## Acetyl-coenzyme A synthetase (PADG_01677) in Paracoccidioides brasiliensis [C1G411]

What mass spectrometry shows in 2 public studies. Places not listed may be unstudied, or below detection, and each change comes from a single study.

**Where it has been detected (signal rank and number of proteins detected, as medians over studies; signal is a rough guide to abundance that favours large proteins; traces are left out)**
yeast cells	rank 140 of 1200 (1 study)
cultured cells	rank 360 of 1800 (1 study)

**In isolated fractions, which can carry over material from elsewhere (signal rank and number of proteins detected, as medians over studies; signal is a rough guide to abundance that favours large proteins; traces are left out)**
cultured cells, extracellular vesicles	rank 87 of 660 (1 study)